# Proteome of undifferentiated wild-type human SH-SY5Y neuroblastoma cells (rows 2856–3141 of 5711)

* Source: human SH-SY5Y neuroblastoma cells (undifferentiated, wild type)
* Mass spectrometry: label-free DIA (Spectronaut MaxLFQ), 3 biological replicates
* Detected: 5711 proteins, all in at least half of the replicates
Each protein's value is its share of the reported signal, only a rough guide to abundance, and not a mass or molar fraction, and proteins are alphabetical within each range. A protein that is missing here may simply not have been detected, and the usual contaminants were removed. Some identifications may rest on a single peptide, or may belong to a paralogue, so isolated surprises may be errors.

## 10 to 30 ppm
ABHD16A (Phosphatidylserine lipase ABHD16A); ADD2 (Beta-adducin); AGAP3 (Arf-GAP with GTPase, ANK repeat and PH domain-containing protein 3); AKAP8 (A-kinase anchor protein 8); AKT3 (RAC-gamma serine/threonine-protein kinase); ALG1 (Chitobiosyldiphosphodolichol beta-mannosyltransferase); AP1S1 (AP-1 complex subunit sigma-1A); ARAP1 (Arf-GAP with Rho-GAP domain, ANK repeat and PH domain-containing protein 1); ARHGEF11 (Rho guanine nucleotide exchange factor 11); ARHGEF12 (Rho guanine nucleotide exchange factor 12); ARIH1 (E3 ubiquitin-protein ligase ARIH1); ARL10 (ADP-ribosylation factor-like protein 10); ARL2BP (ADP-ribosylation factor-like protein 2-binding protein); ARMC6 (Armadillo repeat-containing protein 6); ARMCX1 (Armadillo repeat-containing X-linked protein 1); ARMCX3 (Armadillo repeat-containing X-linked protein 3); ARSB (Arylsulfatase B); ASCC1 (Activating signal cointegrator 1 complex subunit 1); ASDURF (ASNSD1 upstream open reading frame protein); ATAD2 (ATPase family AAA domain-containing protein 2); ATL1 (Atlastin-1); ATM (Serine-protein kinase ATM); ATP5IF1 (ATPase inhibitor, mitochondrial); ATP6AP1 (V-type proton ATPase subunit S1).
ATP6AP2 (Renin receptor); ATXN2 (Isoform of Q99700, Ataxin-2); ATXN7L3B (Ataxin-7-like protein 3B); BACC1 (BPTF-associated chromatin complex component 1); BCHE (Cholinesterase); BLMH (Bleomycin hydrolase); BLVRB (Flavin reductase (NADPH)); BRD7 (Bromodomain-containing protein 7); C11orf98 (Uncharacterized protein C11orf98); C1D (Nuclear nucleic acid-binding protein C1D); C8orf33 (UPF0488 protein C8orf33); CASK (Peripheral plasma membrane protein CASK); CCNK (Cyclin-K); CCZ1B/CCZ1 (Vacuolar fusion protein CCZ1 homolog B); CD99 (CD99 antigen); CDC42BPA (Serine/threonine-protein kinase MRCK alpha); CDH24 (Cadherin-24); CENPV (Centromere protein V); CEP41 (Centrosomal protein of 41 kDa); CHD1 (Chromodomain-helicase-DNA-binding protein 1); CHD2 (Chromodomain-helicase-DNA-binding protein 2); CHGA (Chromogranin-A); CISD1 (CDGSH iron-sulfur domain-containing protein 1); CLCC1 (Chloride channel CLIC-like protein 1).
CMTR1 (Cap-specific mRNA (nucleoside-2'-O-)-methyltransferase 1); CNPY4 (Protein canopy homolog 4); COASY (Bifunctional coenzyme A synthase); COG1 (Conserved oligomeric Golgi complex subunit 1); COIL (Coilin); COMMD3-BMI1 (COMMD3-BMI1 readthrough, COMMD3-BMI1 readthrough); COQ9 (Ubiquinone biosynthesis protein COQ9, mitochondrial); COTL1 (Coactosin-like protein); CRAT (Carnitine O-acetyltransferase); CROCC (Rootletin); CSNK1E (Casein kinase I isoform epsilon); DCAF1 (DDB1- and CUL4-associated factor 1); DCP1A (mRNA-decapping enzyme 1A); DCUN1D1 (DCN1-like protein 1); DCXR (L-xylulose reductase); DDX10 (Probable ATP-dependent RNA helicase DDX10); DHODH (Dihydroorotate dehydrogenase (quinone), mitochondrial); DHX29 (ATP-dependent RNA helicase DHX29); DHX37 (Probable ATP-dependent RNA helicase DHX37); DNAJC16 (DnaJ homolog subfamily C member 16); DOHH (Deoxyhypusine hydroxylase); DST (Dystonin); DUSP12 (Dual specificity protein phosphatase 12); DVL2 (Segment polarity protein dishevelled homolog DVL-2).
EARS2 (Nondiscriminating glutamyl-tRNA synthetase EARS2, mitochondrial); EEFSEC (Selenocysteine-specific elongation factor); EIF2B2 (Translation initiation factor eIF2B subunit beta); ELL3 (Isoform of Q9HB65, RNA polymerase II elongation factor ELL3); ELMO2 (Engulfment and cell motility protein 2); ELP2 (Elongator complex protein 2); EMC7 (Endoplasmic reticulum membrane protein complex subunit 7); EMC8 (ER membrane protein complex subunit 8); ENDOD1 (Endonuclease domain-containing 1 protein); EPHX2 (Bifunctional epoxide hydrolase 2); ERCC6L (DNA excision repair protein ERCC-6-like); EXD2 (Exonuclease 3'-5' domain-containing protein 2); EXOSC5 (Exosome complex component RRP46); FAM107B (Protein FAM107B); FAM136A (Protein FAM136A); FLYWCH2 (FLYWCH family member 2); FMNL2 (Formin-like protein 2); FTH1 (Ferritin heavy chain); FXN (Frataxin, mitochondrial); FXYD6 (FXYD domain-containing ion transport regulator 6); GAMT (Guanidinoacetate N-methyltransferase); GATA3 (Trans-acting T-cell-specific transcription factor GATA-3); GGPS1 (Geranylgeranyl pyrophosphate synthase); GINS3 (DNA replication complex GINS protein PSF3).
GLIPR2 (Golgi-associated plant pathogenesis-related protein 1); GLTP (Glycolipid transfer protein); GMPPA (Mannose-1-phosphate guanylyltransferase regulatory subunit alpha); GNG5B/GNG5 (Guanine nucleotide-binding protein G(I)/G(S)/G(O) subunit gamma-5B); GPAT4 (Glycerol-3-phosphate acyltransferase 4); GPATCH4 (G patch domain-containing protein 4); GPN1 (GPN-loop GTPase 1); GPSM1 (G-protein-signaling modulator 1); GPX8 (Probable glutathione peroxidase 8); GSK3A (Glycogen synthase kinase-3 alpha); GSK3B (Glycogen synthase kinase-3 beta); GTF2A1L (Isoform of Q9UNN4, TFIIA-alpha and beta-like factor); GTF2B (Transcription initiation factor IIB); GTF2E1 (General transcription factor IIE subunit 1); GTF2E2 (Transcription initiation factor IIE subunit beta); HCCS (Holocytochrome c-type synthase); HDAC1 (Histone deacetylase 1); HGH1 (Protein HGH1 homolog); HSBP1 (Heat shock factor-binding protein 1); ILVBL (2-hydroxyacyl-CoA lyase 2); IMP4 (U3 small nucleolar ribonucleoprotein protein IMP4); KAT7 (Histone acetyltransferase KAT7); KIAA1549 (UPF0606 protein KIAA1549); KIF2C (Kinesin-like protein KIF2C).
KIF5A (Kinesin heavy chain isoform 5A); KIFC1 (Kinesin-like protein KIFC1); KIN (DNA/RNA-binding protein KIN17); KRI1 (Protein KRI1 homolog); LDAH (Lipid droplet-associated hydrolase); LNPEP (Leucyl-cystinyl aminopeptidase); LRBA (Lipopolysaccharide-responsive and beige-like anchor protein); LSM1 (U6 snRNA-associated Sm-like protein LSm1); LSM14A (Protein LSM14 homolog A); LYRM7 (Complex III assembly factor LYRM7); MAGT1 (Dolichyl-diphosphooligosaccharide--protein glycosyltransferase subunit MAGT1); MAIP1 (m-AAA protease-interacting protein 1, mitochondrial); MAP2K4 (Dual specificity mitogen-activated protein kinase kinase 4); MAP4K4 (Mitogen-activated protein kinase kinase kinase kinase 4); MAP7D1 (MAP7 domain-containing protein 1); MARK2 (Serine/threonine-protein kinase MARK2); MBOAT7 (Membrane-bound acylglycerophosphatidylinositol O-acyltransferase MBOAT7); MCAM (Cell surface glycoprotein MUC18); METAP1 (Methionine aminopeptidase 1); METTL14 (N(6)-adenosine-methyltransferase non-catalytic subunit METTL14); MFN2 (Mitofusin-2); MOB2 (MOB kinase activator 2); MON2 (Protein MON2 homolog); MORC2 (ATPase MORC2).
MPZL1 (Myelin protein zero-like protein 1); MRPL18 (Large ribosomal subunit protein uL18m); MRPL54 (Large ribosomal subunit protein mL54); MRPS11 (Small ribosomal subunit protein uS11m); MRPS5 (Small ribosomal subunit protein uS5m); MT-ATP6 (ATP synthase F(0) complex subunit a); MT-ND2 (NADH-ubiquinone oxidoreductase chain 2); MTMR6 (Phosphatidylinositol-3,5-bisphosphate 3-phosphatase MTMR6); MZT2B (Mitotic-spindle organizing protein 2B); NADK2 (NAD kinase 2, mitochondrial); NARS2 (Asparaginyl-tRNA synthetase); NDC1 (Nucleoporin NDC1); NDRG2 (Protein NDRG2); NDRG3 (Protein NDRG3); NDUFA6 (NADH dehydrogenase [ubiquinone] 1 alpha subcomplex subunit 6); NDUFAF3 (NADH dehydrogenase [ubiquinone] 1 alpha subcomplex assembly factor 3); NDUFB1 (NADH dehydrogenase [ubiquinone] 1 beta subcomplex subunit 1); NEDD1 (Protein NEDD1); NEFL (Neurofilament light polypeptide); NFU1 (NFU1 iron-sulfur cluster scaffold homolog, mitochondrial); NIPBL (Nipped-B-like protein); NLE1 (Notchless protein homolog 1); NME7 (Nucleoside diphosphate kinase homolog 7); NOP9 (Nucleolar protein 9).
NRBP1 (Nuclear receptor-binding protein); NRF1 (Nuclear respiratory factor 1); NRM (Nurim); NUB1 (NEDD8 ultimate buster 1); NUBP2 (Cytosolic Fe-S cluster assembly factor NUBP2); NUDT2 (Bis(5'-nucleosyl)-tetraphosphatase [asymmetrical]); NUFIP2 (FMR1-interacting protein NUFIP2); NUMB (Protein numb homolog); OCRL (Inositol polyphosphate 5-phosphatase OCRL); OGFOD1 (Prolyl 3-hydroxylase OGFOD1); ORC3 (Origin recognition complex subunit 3); ORC5 (Origin recognition complex subunit 5); OSBPL11 (Oxysterol-binding protein-related protein 11); OXA1L (Mitochondrial inner membrane protein OXA1L); P4HA2 (Prolyl 4-hydroxylase subunit alpha-2); PAK4 (Serine/threonine-protein kinase PAK 4); PARG (Poly(ADP-ribose) glycohydrolase); PAXX (Protein PAXX); PCCA (Propionyl-CoA carboxylase alpha chain, mitochondrial); PCCB (Propionyl-CoA carboxylase beta chain, mitochondrial); PDIA5 (Protein disulfide-isomerase A5); PDXK (Pyridoxal kinase); PELO (Protein pelota homolog); PEX14 (Peroxisomal membrane protein PEX14).
PIH1D1 (PIH1 domain-containing protein 1); PLCB4 (Isoform of Q15147, 1-phosphatidylinositol 4,5-bisphosphate phosphodiesterase); PLCXD3 (PI-PLC X domain-containing protein 3); PLGRKT (Plasminogen receptor (KT)); POLR1G (DNA-directed RNA polymerase I subunit RPA34); POLR2G (DNA-directed RNA polymerase II subunit RPB7); POLR2I (DNA-directed RNA polymerase II subunit RPB9); POM121 (Nuclear envelope pore membrane protein POM 121); PPFIBP2 (Liprin-beta-2); PPIF (Peptidyl-prolyl cis-trans isomerase F, mitochondrial); PPM1B (Protein phosphatase 1B); PPP1R10 (Serine/threonine-protein phosphatase 1 regulatory subunit 10); PPP1R2 (Protein phosphatase inhibitor 2); PPP1R9A (Neurabin-1); PPP6C (Serine/threonine-protein phosphatase 6 catalytic subunit); PRCC (Proline-rich protein PRCC); PSMF1 (Proteasome inhibitor PI31 subunit); PSMG3 (Proteasome assembly chaperone 3); PTBP3 (Polypyrimidine tract-binding protein 3); PTGR2 (Prostaglandin reductase 2); PTP4A2 (Protein tyrosine phosphatase type IVA 2); PURA (Transcriptional activator protein Pur-alpha); RAP1GAP2 (Rap1 GTPase-activating protein 2); RASA1 (Ras GTPase-activating protein 1).
RBM42 (RNA-binding protein 42); RCOR1 (REST corepressor 1); RDH13 (Retinol dehydrogenase 13); REXO2 (Oligoribonuclease, mitochondrial); RIDA (2-iminobutanoate/2-iminopropanoate deaminase); RP2 (Protein XRP2); RPE (Ribulose-phosphate 3-epimerase); RPL37A (Large ribosomal subunit protein eL43); RPP30 (Ribonuclease P protein subunit p30); RRP8 (Ribosomal RNA-processing protein 8); RTCA (RNA 3'-terminal phosphate cyclase); RUSF1 (RUS family member 1); SBNO1 (Protein strawberry notch homolog 1); SCRN3 (Secernin-3); SCYL1 (N-terminal kinase-like protein); SDE2 (Splicing regulator SDE2); SEPTIN3 (Neuronal-specific septin-3); SLAIN2 (SLAIN motif-containing protein 2); SLC27A4 (Long-chain fatty acid transport protein 4); SLC39A10 (Zinc transporter ZIP10); SMAD4 (Mothers against decapentaplegic homolog 4); SNTB2 (Beta-2-syntrophin); SOAT1 (Sterol O-acyltransferase 1); SPC24 (Kinetochore protein Spc24).
SPEN (Msx2-interacting protein); SSBP3 (Single-stranded DNA-binding protein 3); STAM2 (Signal transducing adapter molecule 2); STAT2 (Signal transducer and activator of transcription 2); STX10 (Syntaxin-10); STX4 (Syntaxin-4); STX8 (Syntaxin-8); SURF4 (Surfeit locus protein 4); TBC1D5 (TBC1 domain family member 5); TBK1 (Serine/threonine-protein kinase TBK1); THNSL1 (Threonine synthase-like 1); TIGAR (Fructose-2,6-bisphosphatase TIGAR); TK1 (Thymidine kinase, cytosolic); TMEM209 (Transmembrane protein 209); TMEM230 (Transmembrane protein 230); TMTC3 (Protein O-mannosyl-transferase TMTC3); TP53RK (EKC/KEOPS complex subunit TP53RK); TPMT (Thiopurine S-methyltransferase); TPP1 (Tripeptidyl-peptidase 1); TRIM3 (Tripartite motif-containing protein 3); TRMT1 (tRNA (guanine(26)-N(2))-dimethyltransferase); UBE2C (Ubiquitin-conjugating enzyme E2 C); UBE2Q1 (Ubiquitin-conjugating enzyme E2 Q1); UBL5 (Ubiquitin-like protein 5).
UGGT2 (UDP-glucose:glycoprotein glucosyltransferase 2); UNC5C (Netrin receptor UNC5C); UPF3B (Regulator of nonsense transcripts 3B); UQCC2 (Ubiquinol-cytochrome c reductase complex assembly factor 2); USP48 (Ubiquitin carboxyl-terminal hydrolase 48); USP8 (Ubiquitin carboxyl-terminal hydrolase 8); UTP18 (U3 small nucleolar RNA-associated protein 18 homolog); UXT (Protein UXT); VAMP7 (Vesicle-associated membrane protein 7); VMA12 (Vacuolar ATPase assembly protein VMA12); VPS50 (Syndetin); VTI1B (Vesicle transport through interaction with t-SNAREs homolog 1B); WAC (WW domain-containing adapter protein with coiled-coil); WASH3P/WASH2P (Putative WAS protein family homolog 3); WBP2 (WW domain-binding protein 2); XPO4 (Exportin-4); XXYLT1 (Xyloside xylosyltransferase 1); YIF1B (Protein YIF1B); ZCCHC3 (Zinc finger CCHC domain-containing protein 3); ZKSCAN1 (Zinc finger protein with KRAB and SCAN domains 1); ZMYND8 (MYND-type zinc finger-containing chromatin reader ZMYND8); ZNRD2 (Protein ZNRD2).